**Mediator of RNA polymerase II transcription subunit 4 (MED4) in Arabidopsis thaliana**

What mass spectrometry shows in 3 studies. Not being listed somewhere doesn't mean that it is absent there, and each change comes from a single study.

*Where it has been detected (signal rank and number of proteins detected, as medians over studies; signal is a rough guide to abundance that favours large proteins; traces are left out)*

- whole plant  rank 4100 of 10000 (1 study)
- seedling  rank 3300 of 5800 (1 study)

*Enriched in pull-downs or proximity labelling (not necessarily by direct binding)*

- SPL-GFP anti-GFP pull-down vs input — anti-GFP pull-downs from nuclear extracts of induced inflorescences of Arabidopsis thaliana pSPL:SPL-GFP pAP1:AP1-GR ap1 cal plants at 9 days after induction vs nuclear extracts of induced inflorescences of Arabidopsis thaliana pSPL:SPL-GFP pAP1:AP1-GR ap1 cal plants at 9 days after induction — 6.3× (n=4)